Title: Rattus norvegicus Sdhaf1, Succinate dehydrogenase assembly factor 1, mitochondrial

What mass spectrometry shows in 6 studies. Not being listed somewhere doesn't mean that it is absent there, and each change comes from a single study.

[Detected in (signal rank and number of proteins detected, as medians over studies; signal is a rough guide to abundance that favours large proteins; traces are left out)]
Sertoli cells | no. 2500 of 4400 (1 study)
heart | no. 3500 of 6500 (2 studies, 2700 to 4200)
left atrium | no. 3800 of 5600 (1 study)
left ventricle | no. 3800 of 5400 (1 study)
INS-1E cells | no. 7000 of 10000 (1 study)

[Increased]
7-day myotubes vs undifferentiated myoblasts — membrane-enriched fraction of rat L6 myoblast cell line differentiated into myotubes — 1.4× (n=3)